Two-component response regulator (SCO1654), Streptomyces coelicolor

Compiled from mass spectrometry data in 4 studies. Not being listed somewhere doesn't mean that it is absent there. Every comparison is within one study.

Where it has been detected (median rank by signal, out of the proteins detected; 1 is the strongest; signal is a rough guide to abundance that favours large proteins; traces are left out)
- cultured cells; #520 of 1900 (4 studies, 350 to 740)

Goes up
- 65 h vs 33 h after inoculation (after vs before phosphate depletion) — mycelium of Streptomyces coelicolor M1152 from batch fermentations — 2.5-fold (n=3)
- strain 2H1I vs wild type — Streptomyces coelicolor colonies grown on SFM agar — 1.8-fold (n=3)
- strain 8H1B vs wild type — Streptomyces coelicolor colonies grown on SFM agar — 1.6-fold (n=3)
- strain 9H1B vs wild type — Streptomyces coelicolor colonies grown on SFM agar — 1.6-fold (n=3)

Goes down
- M1152 vs M145 at 33 h after inoculation — mycelium of Streptomyces coelicolor M1152 from batch fermentations vs mycelium of Streptomyces coelicolor M145 from batch fermentations — 3.2-fold (n=3)